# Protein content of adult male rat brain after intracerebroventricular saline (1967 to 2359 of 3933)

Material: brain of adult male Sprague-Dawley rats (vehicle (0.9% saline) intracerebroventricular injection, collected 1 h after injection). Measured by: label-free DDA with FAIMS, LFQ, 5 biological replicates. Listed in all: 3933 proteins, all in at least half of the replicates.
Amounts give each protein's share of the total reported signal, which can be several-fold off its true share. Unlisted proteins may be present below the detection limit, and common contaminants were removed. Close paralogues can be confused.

Gene,Accession,Protein name,Abundance (ppm),Seen in
Nit2,Q497B0,Omega-amidase NIT2,51,5/5
Hycc2,A0A8I5ZT89,Hyccin PI4KA lipid kinase complex subunit 2,51,5/5
Pdpr,A0A8I5ZQQ3,"Pyruvate dehydrogenase phosphatase regulatory subunit, mitochondrial",51,5/5
Eftud2,F1LM66,116 kDa U5 small nuclear ribonucleoprotein component,51,5/5
Strap,Q5XIG8,Serine-threonine kinase receptor-associated protein,51,5/5
Tmem163,A9CMA6,Transmembrane protein 163,51,4/5
Klc1,P37285,Kinesin light chain 1,51,5/5
Prpf8,A0A0G2K5V6,Pre-mRNA processing factor 8,51,5/5
Fhit,Q9JIX3,Bis(5'-adenosyl)-triphosphatase,51,5/5
Csnk1a1,P97633,Casein kinase I isoform alpha,51,5/5
Osbpl8,A0A0G2JXN8,Oxysterol-binding protein,51,5/5
Gosr2,O35165,Golgi SNAP receptor complex member 2,51,5/5
Wasf1,Q5BJU7,Actin-binding protein WASF1,51,5/5
Ctnnd1,A0A0G2JXM1,Catenin delta 1,51,5/5
Camk1d,F1LVR4,calcium/calmodulin-dependent protein kinase,51,5/5
Twf1,Q5RJR2,Twinfilin-1,51,5/5
Hars2,F1M9C9,histidine--tRNA ligase,51,5/5
Pld3,Q5FVH2,5'-3' exonuclease PLD3,51,5/5
Rgs8,P49804,Regulator of G-protein signaling 8,50,5/5
Ube2g1,P62255,Ubiquitin-conjugating enzyme E2 G1,50,4/5
Prpf19,Q9JMJ4,Pre-mRNA-processing factor 19,50,5/5
Ube3a,F1M7B8,Ubiquitin-protein ligase E3A,50,5/5
Pgrmc2,Q5XIU9,Membrane-associated progesterone receptor component 2,50,5/5
Sf3a3,Q4KLI7,"Splicing factor 3a, subunit 3",50,5/5
Hibch,Q5XIE6,"3-hydroxyisobutyryl-CoA hydrolase, mitochondrial",50,5/5
Cdc5l,O08837,Cell division cycle 5-like protein,50,5/5
Znrd2,D3ZG88,Zinc ribbon domain containing 2,50,5/5
Ttll12,D4A1Q9,Tubulin tyrosine ligase like 12,50,5/5
Vamp7,Q9JHW5,Vesicle-associated membrane protein 7,50,5/5
Nt5e,P21588,5'-nucleotidase,50,5/5
Evl,O08719,Ena/VASP-like protein,50,5/5
Coq9,Q68FT1,"Ubiquinone biosynthesis protein COQ9, mitochondrial",50,5/5
Csnk1g2/Csnk1g3,Q62762,Casein kinase I isoform gamma-2,50,5/5
Slc25a1,P32089,"Tricarboxylate transport protein, mitochondrial",50,5/5
Cntn2,P22063,Contactin-2,50,5/5
Rps17,P04644,Small ribosomal subunit protein eS17,50,5/5
Ccsap,D3ZZM9,,50,5/5
Trappc13,Q5M887,Trafficking protein particle complex subunit 13,50,5/5
Map7d1,A0A8I5ZM56,MAP7 domain-containing protein 1,50,5/5
Sbds,Q5RK30,Ribosome maturation protein SBDS,50,5/5
Bles03,Q566Q8,UPF0696 protein C11orf68 homolog,50,5/5
Nfu1,D3ZA85,"NFU1 iron-sulfur cluster scaffold homolog, mitochondrial",50,5/5
C1h11orf58,A0A8I6AVK1,Small acidic protein,50,5/5
Csde1,P18395,Cold shock domain-containing protein E1,50,5/5
Serpine2,P07092,Glia-derived nexin,50,5/5
Fubp1,Q32PX7,Far upstream element-binding protein 1,50,5/5
Penk,P04094,Proenkephalin-A,50,5/5
Eif2b4,Q63186,Translation initiation factor eIF2B subunit delta,50,5/5
Cirbp,P60825,Cold-inducible RNA-binding protein,49,5/5
Carhsp1,Q9WU49,Calcium-regulated heat stable protein 1,49,5/5
Tecpr1,Q3ZBA0,Tectonin beta-propeller repeat-containing protein 1,49,5/5
Grk2,P26817,Beta-adrenergic receptor kinase 1,49,5/5
Sdf2l1,D4A9Y0,Stromal cell-derived factor 2-like 1,49,5/5
Snrpa,Q5U214,U1 small nuclear ribonucleoprotein A,49,5/5
Tnik,A0A8I6GLD8,non-specific serine/threonine protein kinase,49,5/5
Lrrc59,Q5RJR8,Leucine-rich repeat-containing protein 59,49,5/5
Dhtkd1,Q4KLP0,2-oxoadipate dehydrogenase complex component E1,49,5/5
Snrpb2,A0A8I6GAM2,Small nuclear ribonucleoprotein polypeptide B2,49,5/5
Tsn,A0A8J8YNL9,Translin,49,5/5
Scamp3,E9PTW1,Secretory carrier-associated membrane protein,49,5/5
Ildr2,D3ZGJ1,Immunoglobulin-like domain containing receptor 2,49,5/5
Cul1,F7FMJ3,Cullin 1,49,5/5
Nans,B1WC26,N-acetylneuraminate-9-phosphate synthase,49,5/5
Rbfox1,A0A8I5XWK2,RNA binding protein fox-1 homolog,49,5/5
Ass1,P09034,Argininosuccinate synthase,49,5/5
Fgf12,P61150,Fibroblast growth factor 12,49,5/5
Hnrnph3,D4ABK7,Heterogeneous nuclear ribonucleoprotein H3,49,5/5
Ostf1,Q6P686,Osteoclast-stimulating factor 1,49,5/5
Msn,O35763,Moesin,49,5/5
Grn,P23785,Progranulin,49,5/5
Ppp1r17,A6K100,G-substrate phosphatase inhibitor,49,5/5
Eif3m,A0A8I5ZR56,Eukaryotic translation initiation factor 3 subunit M,48,5/5
Esyt2,D3ZJ32,Extended synaptotagmin-2,48,5/5
Ddost,Q641Y0,Dolichyl-diphosphooligosaccharide--protein glycosyltransferase 48 kDa subunit,48,5/5
P01835,P01835,"Ig kappa chain C region, B allele",48,5/5
Pfdn1,A0A8I6A4I0,Prefoldin subunit 1,48,5/5
Txndc12,Q498E0,Thioredoxin domain-containing protein 12,48,5/5
Mccc1,Q5I0C3,"Methylcrotonoyl-CoA carboxylase subunit alpha, mitochondrial",48,5/5
Adcy2,P26769,Adenylate cyclase type 2,48,5/5
Coro7,O35828,Coronin-7,48,5/5
Cadps2,A0A8I5Y244,Calcium dependent secretion activator 2,48,5/5
Ruvbl2,A0A8I6AAZ0,RuvB-like helicase,48,5/5
D2hgdh,P84850,"D-2-hydroxyglutarate dehydrogenase, mitochondrial",48,5/5
Pcyox1l,B5DEI0,Pcyox1l protein,48,5/5
Clec2l,Q0ZCA7,C-type lectin domain family 2 member L,48,5/5
Thnsl1,E9PTK4,Threonine synthase-like 1,48,5/5
Otud6b,D3ZGY2,ubiquitinyl hydrolase 1,48,5/5
Syt12,P97610,Synaptotagmin-12,48,5/5
Sh3glb1,Q6AYE2,Endophilin-B1,48,5/5
Tars1,Q5XHY5,"Threonine--tRNA ligase 1, cytoplasmic",48,5/5
Gyg1,O08730,Glycogenin-1,48,4/5
Rpl23,P62832,Large ribosomal subunit protein uL14,48,3/5
Ace,P47820,Angiotensin-converting enzyme,48,5/5
Dip2b,A0A8I6ABD0,Disco-interacting protein 2 homolog B,48,5/5
Tfcp2,G3V969,Transcription factor CP2,48,5/5
Hmgcl,P97519,"Hydroxymethylglutaryl-CoA lyase, mitochondrial",48,5/5
Macrod1,Q8K4G6,ADP-ribose glycohydrolase MACROD1,48,5/5
Trappc5,B0BNE3,Trafficking protein particle complex subunit 5,48,5/5
Dnaja4,Q4QR73,"DnaJ (Hsp40) homolog, subfamily A, member 4",48,5/5
Faah,P97612,Fatty-acid amide hydrolase 1,48,5/5
Snrnp70,A0A8I6G5W4,U1 small nuclear ribonucleoprotein 70 kDa,48,5/5
Ric8a,Q80ZG1,Chaperone Ric-8A,48,5/5
Kpna3,Q56R18,Importin subunit alpha,48,5/5
Rasgrf2,Q99JE4,Ras-specific guanine nucleotide-releasing factor 2,48,5/5
Nudt11,D3ZYH3,Diphosphoinositol polyphosphate phosphohydrolase 3-alpha,47,5/5
Pon2,Q6AXM8,Serum paraoxonase/arylesterase 2,47,5/5
Crtc1,Q157S1,CREB-regulated transcription coactivator 1,47,5/5
Hdhd2,Q6QI86,Haloacid dehalogenase-like hydrolase domain-containing protein 2,47,5/5
Gpx1,P04041,Glutathione peroxidase 1,47,5/5
Rpl18a,P62718,Large ribosomal subunit protein eL20,47,5/5
Tsfm,Q9QYU2,"Elongation factor Ts, mitochondrial",47,5/5
Itsn1,Q9WVE9,Intersectin-1,47,5/5
Cope,G3V8Q1,Coatomer subunit epsilon,47,5/5
Hadh,Q9WVK7,"Hydroxyacyl-coenzyme A dehydrogenase, mitochondrial",47,5/5
Them4,Q566R0,Acyl-coenzyme A thioesterase THEM4,47,5/5
Rpl36,P39032,Large ribosomal subunit protein eL36,47,5/5
Serping1,Q6P734,Plasma protease C1 inhibitor,47,5/5
Dnajb4,Q5XIP0,DnaJ heat shock protein family (Hsp40) member B4,47,5/5
Nop58,Q9QZ86,Nucleolar protein 58,47,5/5
Fam98c,F1LQ27,"Family with sequence similarity 98, member C",47,5/5
Tbc1d24,D4A3Z3,TBC1 domain family member 24,47,5/5
Eif2s3,P81795,"Eukaryotic translation initiation factor 2 subunit 3, X-linked",47,5/5
Nme3,G3V816,Nucleoside diphosphate kinase,47,3/5
Gdpd2,D3Z9K9,Glycerophosphodiester phosphodiesterase domain containing 2,47,5/5
Enpp5,P84039,Ectonucleotide pyrophosphatase/phosphodiesterase family member 5,46,5/5
Bcs1l,A6JVV4,Mitochondrial chaperone BCS1,46,5/5
Smarca2,A0A8I6ARN7,"SWI/SNF related, matrix associated, actin dependent regulator of chromatin, subfamily a, member 2",46,5/5
Acbd6,Q5RJK8,Acyl-CoA-binding domain-containing protein 6,46,5/5
Eif3e,Q641X8,Eukaryotic translation initiation factor 3 subunit E,46,5/5
Mta2,F7F888,"Metastasis associated 1 family, member 2",46,5/5
Gorasp2,Q9R064,Golgi reassembly-stacking protein 2,46,5/5
Zfr,Q562A2,Zinc finger RNA-binding protein,46,5/5
Psmd4,A0A8I6A4A3,26S proteasome non-ATPase regulatory subunit 4,46,5/5
Khdrbs3,Q9JLP1,"KH domain-containing, RNA-binding, signal transduction-associated protein 3",46,5/5
Aifm1,Q9JM53,"Apoptosis-inducing factor 1, mitochondrial",46,5/5
Shmt2,Q5U3Z7,Serine hydroxymethyltransferase,46,5/5
Myh14,F1LNF0,Myosin heavy chain 14,46,5/5
Stat1,F1M9D6,Signal transducer and activator of transcription,46,4/5
Hmgcs1,P17425,"Hydroxymethylglutaryl-CoA synthase, cytoplasmic",46,5/5
Sf3b2,D3ZMS1,"Splicing factor 3b, subunit 2",46,5/5
Fermt2,F7ERM0,FERM domain containing kindlin 2,46,5/5
Upf1,A0A0U1RS25,Regulator of nonsense transcripts 1,46,5/5
Ddx17,E9PT29,RNA helicase,46,5/5
Chchd4,Q5BJN5,Mitochondrial intermembrane space import and assembly protein 40,46,5/5
Bcat2,O35854,"Branched-chain-amino-acid aminotransferase, mitochondrial",46,4/5
Exoc8,O54924,Exocyst complex component 8,45,5/5
Stim1,P84903,Stromal interaction molecule 1,45,5/5
Ddhd1,Q3ZAU5,DDHD domain containing 1,45,5/5
Inpp5a,D3ZZX1,Inositol polyphosphate-5-phosphatase A,45,5/5
Srm,M0RCX8,Spermidine synthase,45,5/5
Ssr4,Q07984,Translocon-associated protein subunit delta,45,5/5
Epm2aip1,F1M471,EPM2A interacting protein 1,45,5/5
Nisch,Q4G017,Nischarin,45,5/5
Cacna2d2,F1M9X7,Calcium voltage-gated channel auxiliary subunit alpha2delta 2,45,5/5
Hap1,P54256,Huntingtin-associated protein 1,45,5/5
Grin1,P35439,"Glutamate receptor ionotropic, NMDA 1",45,5/5
Rabgap1l,A0A8I6G9C0,RAB GTPase activating protein 1-like,45,5/5
Hexb,Q6AXR4,Beta-hexosaminidase subunit beta,45,5/5
Ubxn1,Q499N6,UBX domain-containing protein 1,45,5/5
Msrb2,Q4FZX5,"Methionine-R-sulfoxide reductase B2, mitochondrial",45,4/5
Arsb,P50430,Arylsulfatase B,45,5/5
Rexo2,Q5U1X1,"Oligoribonuclease, mitochondrial",45,4/5
Eif4g1,D3ZU13,Eukaryotic translation initiation factor 4 gamma 1,45,5/5
U2surp,A0A8I5ZXP5,U2 snRNP-associated SURP motif-containing protein,45,5/5
Cpne3,D3ZLA3,Copine 3,45,5/5
Ptpra,Q03348,Receptor-type tyrosine-protein phosphatase alpha,45,5/5
Syne1,A0A8I5ZJB9,Spectrin repeat containing nuclear envelope protein 1,45,5/5
Kcnd3,Q62897,A-type voltage-gated potassium channel KCND3,45,5/5
Cd82,O70352,CD82 antigen,45,3/5
Rin1,P97680,Ras and Rab interactor 1,45,4/5
Ttyh2,D4A4P8,Protein tweety homolog,45,5/5
Amt,A0A8I6A0K6,Aminomethyltransferase,45,5/5
Ajm1,D3ZTF0,Apical junction component 1 homolog,45,5/5
Ttc9,D3ZS76,Tetratricopeptide repeat domain 9,44,5/5
Ehd2,Q4V8H8,EH domain-containing protein 2,44,5/5
Tmed9,Q5I0E7,Transmembrane emp24 domain-containing protein 9,44,5/5
Fam120c,A0A8I6A052,Family with sequence similarity 120 member C,44,5/5
Hspa12b,D3ZVM5,Heat shock protein family A (Hsp70) member 12B,44,5/5
Adam11,D4A6U1,ADAM metallopeptidase domain 11,44,5/5
Dock9,F1LSM8,Dedicator of cytokinesis 9,44,5/5
Slc22a17,Q9P290,Solute carrier family 22 member 17,44,5/5
Gnl1,Q6MG06,Guanine nucleotide-binding protein-like 1,44,5/5
Tmem201,D3ZBW3,Transmembrane protein 201,44,4/5
Lamp1,P14562,Lysosome-associated membrane glycoprotein 1,44,5/5
Serpinb6a,A6J7I2,Serpin B6,44,5/5
Pigs,Q5XI31,GPI-anchor transamidase component PIGS,44,5/5
Ptn,P63090,Pleiotrophin,44,5/5
Gripap1,Q9JHZ4,GRIP1-associated protein 1,44,5/5
Prepl,Q5HZA6,Prolyl endopeptidase-like,44,5/5
Cc2d1a,Q66HA5,Coiled-coil and C2 domain-containing protein 1A,44,5/5
Fbxo6,Q923V4,F-box only protein 6,44,5/5
Rab8b,P70550,Ras-related protein Rab-8B,44,5/5
Prkaca,P27791,cAMP-dependent protein kinase catalytic subunit alpha,44,4/5
Coro2b,F1LMV9,Coronin,44,5/5
Chga,P10354,Chromogranin-A,44,5/5
Drg2,A0A8I5ZWK0,Developmentally-regulated GTP-binding protein 2,44,5/5
Plxna1,A0A8I6AGW9,Plexin-A1,44,5/5
Ppp6r3,D3ZBT9,"Protein phosphatase 6, regulatory subunit 3",44,5/5
Psmb7,Q9JHW0,Proteasome subunit beta type-7,44,5/5
Gstm2,P08010,Glutathione S-transferase Mu 2,44,5/5
Pex5l,Q925N3,PEX5-related protein,44,5/5
Dctn6,A0A8I5Y4I3,Dynactin subunit 6,44,5/5
Osbpl1a,Q8K4M9,Oxysterol-binding protein-related protein 1,44,5/5
Hip1,A0A8I5Y6T0,Huntingtin-interacting protein 1,44,5/5
Tom1,F7EYC4,Target of myb1 membrane trafficking protein,44,5/5
Psmb3,P40112,Proteasome subunit beta type-3,44,5/5
Atp6ap1,O54715,V-type proton ATPase subunit S1,44,5/5
Mogs,O88941,Mannosyl-oligosaccharide glucosidase,43,5/5
Eif1a,Q6VV72,Eukaryotic translation initiation factor 1A,43,5/5
Agpat3,G3V648,1-acylglycerol-3-phosphate O-acyltransferase 3,43,5/5
Nat8l,D3ZVU9,N-acetylaspartate synthetase,43,5/5
Npc2,F7FJQ3,NPC intracellular cholesterol transporter 2,43,4/5
Prmt1,Q63009,Protein arginine N-methyltransferase 1,43,3/5
Pdia4,P38659,Protein disulfide-isomerase A4,43,5/5
Lman2l,A0A8I6A4A4,"Lectin, mannose-binding 2-like",43,4/5
Ppp2r5b,Q80W83,Serine/threonine-protein phosphatase 2A 56 kDa regulatory subunit beta isoform,43,5/5
Arcn1,Q66H80,Coatomer subunit delta,43,5/5
A0A0G2JSW3,A0A0G2JSW3,,43,5/5
Lman2,F7FPK8,"Lectin, mannose-binding 2",43,5/5
Cryab,P23928,Alpha-crystallin B chain,43,5/5
Pgam5,G3V9N1,"Serine/threonine-protein phosphatase PGAM5, mitochondrial",43,5/5
Ankmy2,D3ZC34,Ankyrin repeat and MYND domain containing 2,43,5/5
Eefsec,A0A8I6AN39,Selenocysteine-specific elongation factor,43,5/5
Ube2i,P63281,SUMO-conjugating enzyme UBC9,43,5/5
A0A8J8YNE4,A0A8J8YNE4,,43,5/5
Pspc1,Q4KLH4,Paraspeckle component 1,43,5/5
Myh11,Q63862,Myosin-11,43,5/5
Fxr1,Q5XI81,RNA-binding protein FXR1,43,5/5
Pmpca,P20069,Mitochondrial-processing peptidase subunit alpha,43,5/5
Smap2,A0A8J8XM71,Small ArfGAP2,43,5/5
Elavl3,A0A8I6ATM0,ELAV-like protein,43,5/5
Adcy9,M0R5U4,Adenylate cyclase type 9,43,5/5
Huwe1,P51593,E3 ubiquitin-protein ligase HUWE1,43,5/5
Arfgef1,D4A631,Brefeldin A-inhibited guanine nucleotide-exchange protein 1,43,5/5
Nudt9,Q5XIG0,"ADP-ribose pyrophosphatase, mitochondrial",43,5/5
Asap2,A0A8I5ZL33,"ArfGAP with SH3 domain, ankyrin repeat and PH domain 2",43,5/5
Dpp7,Q9EPB1,Dipeptidyl peptidase 2,43,5/5
Cacng3,Q8VHX0,Voltage-dependent calcium channel gamma-3 subunit,43,5/5
Pde1a,A0A0G2K2K1,Phosphodiesterase,43,5/5
Pitpnm2,A0A0G2JW50,"Phosphatidylinositol transfer protein, membrane-associated 2",43,5/5
Gabbr1,Q9Z0U4,Gamma-aminobutyric acid type B receptor subunit 1,42,5/5
Mtss2,D4A3S6,MTSS I-BAR domain containing 2,42,5/5
Pacs2,D3ZJG4,Phosphofurin acidic cluster sorting protein 2,42,5/5
Mtarc2,O88994,Mitochondrial amidoxime reducing component 2,42,4/5
Emd,Q63190,Emerin,42,5/5
Mtap,A0A0G2K583,S-methyl-5-thioadenosine phosphorylase,42,5/5
Mdp1,D4A4U3,Magnesium-dependent phosphatase 1,42,5/5
Grin2a,Q00959,"Glutamate receptor ionotropic, NMDA 2A",42,5/5
Arl8a,D3ZPP2,ADP-ribosylation factor like GTPase 8A,42,5/5
Eml4,A0A8I5Y0M9,EMAP like 4,42,5/5
Mvk,P17256,Mevalonate kinase,42,5/5
Dgkg,P49620,Diacylglycerol kinase gamma,42,4/5
Magi1,Q4L1J4,"Membrane-associated guanylate kinase, WW and PDZ domain-containing protein 1",42,5/5
Cnot3,D3ZUV9,"CCR4-NOT transcription complex, subunit 3",42,5/5
Ndufaf4,Q9NQR8,NADH dehydrogenase [ubiquinone] 1 alpha subcomplex assembly factor 4,42,5/5
Jpt1,Q6AXU6,Jupiter microtubule associated homolog 1,42,4/5
Dip2a,F1LZ43,Disco-interacting protein 2 homolog A,42,5/5
Rcc1,B1H227,Regulator of chromosome condensation 1,42,4/5
Nf1,P97526,Neurofibromin,42,5/5
Dnaja3,A0A0G2K5E4,"DnaJ homolog subfamily A member 3, mitochondrial",42,5/5
Spta1,D4A678,"Spectrin alpha chain, erythrocytic 1",42,5/5
Chkb,O54783,Choline/ethanolamine kinase,42,5/5
Hmgb3,A0A0G2JVF5,High mobility group box 3 like 1,42,5/5
Tmem33,Q9Z142,Transmembrane protein 33,42,5/5
Cdk16,Q63686,Cyclin-dependent kinase 16,42,5/5
Gpc4,Q642B0,Glypican 4,42,5/5
Psd,Q9ESQ7,PH and SEC7 domain-containing protein 1,42,5/5
Nt5c3b,Q6AYP7,7-methylguanosine phosphate-specific 5'-nucleotidase,42,5/5
Tomm40,Q75Q40,Mitochondrial import receptor subunit TOM40 homolog,42,5/5
Map4k4,A0A8I5ZLV4,non-specific serine/threonine protein kinase,42,5/5
Smarcc2,D4A510,"SWI/SNF related, matrix associated, actin dependent regulator of chromatin, subfamily c, member 2",42,5/5
Cd44,P26051,CD44 antigen,42,3/5
Rab6b,A0A0G2JT78,Ras-related protein Rab-6B,42,5/5
Vps13c,A0A8I6ARH3,Vacuolar protein sorting 13 homolog C,42,5/5
Pcyt2,O88637,Ethanolamine-phosphate cytidylyltransferase,41,5/5
Atad3a,Q3KRE0,ATPase family AAA domain-containing protein 3A,41,5/5
Cpt1a,P32198,"Carnitine O-palmitoyltransferase 1, liver isoform",41,5/5
Ide,P35559,Insulin-degrading enzyme,41,5/5
Stk11,D4AE59,Serine/threonine-protein kinase STK11,41,5/5
Ankfy1,A0A8I5Y6Q8,Ankyrin repeat and FYVE domain containing 1,41,5/5
Plcl1,Q62688,Inactive phospholipase C-like protein 1,41,5/5
Arhgef11,Q9ES67,Rho guanine nucleotide exchange factor 11,41,5/5
Ccdc177,D4A8V2,Coiled-coil domain containing 177,41,5/5
Cnot1,A0A8I6ABN6,CCR4-NOT transcription complex subunit 1,41,5/5
Ablim3,A0A0G2K875,"Actin binding LIM protein family, member 3",41,5/5
Sec13,Q5XFW8,Protein SEC13 homolog,41,5/5
Tbc1d17,A6JAS9,TBC1 domain family member 17,41,5/5
Dhrs7,D4A0T8,Dehydrogenase/reductase 7,41,5/5
Gatd1,M0R4Z8,Glutamine amidotransferase-like class 1 domain-containing protein 1,41,5/5
Nrdc,P47245,Nardilysin,41,5/5
Ncbp1,Q56A27,Nuclear cap-binding protein subunit 1,41,5/5
Arhgef7,O55043,Rho guanine nucleotide exchange factor 7,41,5/5
Eif3j,A0JPM9,Eukaryotic translation initiation factor 3 subunit J,41,5/5
Coro2a,A0A0G2QC56,Coronin,41,5/5
Map7d2,D4A4L4,MAP7 domain-containing protein 2,41,5/5
Elp1,Q8VHU4,Elongator complex protein 1,41,5/5
Cacnb4,D4A055,Voltage-dependent L-type calcium channel subunit beta-4,41,5/5
Elp2,Q496Z0,Elongator complex protein 2,41,5/5
Hcn4,Q9JKA7,Potassium/sodium hyperpolarization-activated cyclic nucleotide-gated channel 4,41,4/5
Scrib,D3ZWS0,Protein scribble homolog,41,5/5
Ap1s1,F7EZ57,AP complex subunit sigma,41,5/5
Actr10,A0A8I6GBD2,Actin related protein 10,41,5/5
Hspa2,P14659,Heat shock-related 70 kDa protein 2,41,5/5
Chmp5,Q4QQV8,Charged multivesicular body protein 5,41,5/5
Snx4,E9PU13,Sorting nexin 4,41,5/5
Nmt1,Q8K1Q0,Glycylpeptide N-tetradecanoyltransferase 1,41,5/5
Asl,P20673,Argininosuccinate lyase,41,5/5
Ccar1,D4A2P1,Cell division cycle and apoptosis regulator protein 1,40,5/5
Rab3b,Q63941,Ras-related protein Rab-3B,40,5/5
Psmd12,A0A8I6A4T8,26S proteasome non-ATPase regulatory subunit 12,40,5/5
A0A8I5ZZ90,A0A8I5ZZ90,,40,5/5
Gabbr2,O88871,Gamma-aminobutyric acid type B receptor subunit 2,40,5/5
Tbca,Q6PEC1,Tubulin-specific chaperone A,40,5/5
Rbm3,Q925G0,RNA-binding protein 3,40,5/5
Cep170b,D4A1G8,Centrosomal protein 170B,40,5/5
Tdrkh,G3V8T7,Tudor and KH domain containing,40,5/5
Stx7,O70257,Syntaxin-7,40,5/5
Rbbp9,O88350,Serine hydrolase RBBP9,40,5/5
Bckdha,P11960,"2-oxoisovalerate dehydrogenase subunit alpha, mitochondrial",40,5/5
Dgkb,A0A8I5ZWT2,Diacylglycerol kinase,40,5/5
Rapgef4,A0A8I6B2Y4,Rap guanine nucleotide exchange factor 4,40,5/5
Lztfl1,Q562C6,Leucine zipper transcription factor-like protein 1,40,5/5
Nfs1,Q99P39,Cysteine desulfurase,40,5/5
Tsg101,Q6IRE4,Tumor susceptibility gene 101 protein,40,5/5
Pdp1,O88483,"[Pyruvate dehydrogenase [acetyl-transferring]]-phosphatase 1, mitochondrial",40,5/5
Slc25a20,P97521,Mitochondrial carnitine/acylcarnitine carrier protein,40,5/5
Prpf31,D3ZI68,U4/U6 small nuclear ribonucleoprotein Prp31,39,5/5
Pcdh9,F1LS01,Protocadherin 9,39,5/5
Ewsr1,B1WC50,EWS RNA-binding protein 1,39,4/5
Pitpnm3,M0RDK4,Membrane-associated phosphatidylinositol transfer protein 3,39,5/5
Mgrn1,Q5XIQ4,E3 ubiquitin-protein ligase MGRN1,39,5/5
Rasgrf1,P28818,Ras-specific guanine nucleotide-releasing factor 1,39,5/5
Fnbp1,Q8R511,Formin-binding protein 1,39,5/5
Cops6,D3ZI16,COP9 signalosome complex subunit 6,39,5/5
Plxna4,D3ZES7,Plexin-A4,39,5/5
Dmxl1,D4AA13,DmX-like protein 1,39,5/5
Slc30a3,Q6QIX3,Probable proton-coupled zinc antiporter SLC30A3,39,5/5
Tp53i11,B3DMA0,Tumor protein p53-inducible protein 11,39,5/5
Hdgf,Q8VHK7,Hepatoma-derived growth factor,39,5/5
Cmas,P69060,N-acylneuraminate cytidylyltransferase,39,5/5
Top1,Q9WUL0,DNA topoisomerase 1,39,5/5
Abce1,D3ZD23,ATP binding cassette subfamily E member 1,39,5/5
Slc44a1,Q8VII6,Choline transporter-like protein 1,39,5/5
Hcn1,Q9JKB0,Potassium/sodium hyperpolarization-activated cyclic nucleotide-gated channel 1,39,5/5
Bola1,Q06C60,BolA-like protein 1,39,5/5
Eif4a3,Q3B8Q2,Eukaryotic initiation factor 4A-III,39,5/5
Hdac11,B2GUW3,Histone deacetylase 11,39,5/5
Zmpste24,D4A5K6,CAAX prenyl protease,39,5/5
Camsap2,D4AEC2,Calmodulin-regulated spectrin-associated protein 2,39,5/5
Rabep2,Q62835,Rab GTPase-binding effector protein 2,39,3/5
Mug1,Q03626,Murinoglobulin-1,39,5/5
Exoc2,O54921,Exocyst complex component 2,39,5/5
Srr,Q76EQ0,Serine racemase,39,5/5
Agrn,P25304,Agrin,39,5/5
Lmbrd2,D3ZUP8,LMBR1 domain containing 2,39,5/5
Shroom2,Q7TP36,Protein Shroom2,39,5/5
Nedd4,Q62940,E3 ubiquitin-protein ligase NEDD4,39,5/5
Armc10,B1WBW4,Armadillo repeat-containing protein 10,39,5/5
Vgf,P20156,Neurosecretory protein VGF,39,5/5
Hid1,D4A0C3,HID1 domain containing,39,5/5
Pabpc4,G3V9N0,Polyadenylate-binding protein,39,5/5
Mark3,Q8VHF0,MAP/microtubule affinity-regulating kinase 3,38,5/5
Eif2s1,P68101,Eukaryotic translation initiation factor 2 subunit 1,38,5/5
Rgs14,O08773,Regulator of G-protein signaling 14,38,4/5
Ubr1,A0A8I5ZK69,E3 ubiquitin-protein ligase,38,5/5
Gnai3,P08753,Guanine nucleotide-binding protein G(i) subunit alpha-3,38,5/5
Gatad2b,Q4V8E1,GATA zinc finger domain containing 2B,38,5/5
Arvcf,B4F7F3,Splicing regulator ARVCF,38,5/5
Kcnd2,Q63881,A-type voltage-gated potassium channel KCND2,38,5/5
Vps33b,Q63616,Vacuolar protein sorting-associated protein 33B,38,5/5
Birc6,A0A0G2JZ53,Dual E2 ubiquitin-conjugating enzyme/E3 ubiquitin-protein ligase BIRC6,38,5/5
Dtna,A0A8I6AQU5,"Dystrobrevin, alpha",38,5/5
Epn2,Q505I9,Epsin 2,38,5/5
Syap1,F7F350,Synapse-associated protein 1,38,5/5
Kif5a,Q6QLM7,Kinesin heavy chain isoform 5A,38,5/5
Lnpk,A0JN29,Endoplasmic reticulum junction formation protein lunapark,38,5/5
Lss,P48450,Lanosterol synthase,38,4/5
Nipsnap3b,Q5M949,Nipsnap homolog 3A (C. elegans),38,5/5
A0A8L2QI22,A0A8L2QI22,,38,5/5
Dock3,F1M4N6,Dedicator of cyto-kinesis 3,38,5/5
Nt5c2,D3ZMY7,Cytosolic purine 5'-nucleotidase,38,5/5
Sdf2,D4A4H5,Stromal cell derived factor 2,38,5/5
Sema7a,D3ZQP6,Semaphorin-7A,38,5/5
Gucy1a1,P19686,Guanylate cyclase soluble subunit alpha-1,38,5/5
Srrt,A0A8I6AM26,Arsenite-resistance protein 2,38,5/5
Slc30a9,A0A8I5ZUD8,"Proton-coupled zinc antiporter SLC30A9, mitochondrial",38,5/5
Atg5,Q3MQ06,Autophagy protein 5,38,5/5
Txndc5,A0A8I6APN3,protein disulfide-isomerase,37,5/5
Fbxo3,D4ABP9,F-box only protein 3,37,4/5
Chd5,D3ZD32,Chromodomain-helicase-DNA-binding protein 5,37,5/5
Mfn2,Q8R500,Mitofusin-2,37,5/5
Pitpnb,P53812,Phosphatidylinositol transfer protein beta isoform,37,5/5
Ston2,D4AB66,Stonin-2,37,5/5